== Bos taurus XRCC6 (X-ray repair cross complementing 6) [F1MMD5] ==

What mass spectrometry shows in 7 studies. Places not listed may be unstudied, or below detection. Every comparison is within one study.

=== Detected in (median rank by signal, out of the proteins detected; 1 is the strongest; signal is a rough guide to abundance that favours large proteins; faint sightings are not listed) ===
* submandibular gland — #2000 of 3100 (1 study)
* MDBK cells — #2200 of 3100 (1 study)
* myoblasts — #2700 of 4800 (1 study)
* anterior pituitary — #2400 of 3800 (1 study)
* testis — #2700 of 4400 (1 study)
* kidney — #3000 of 5200 (1 study)
* granulosa cells — #2800 of 4100 (1 study)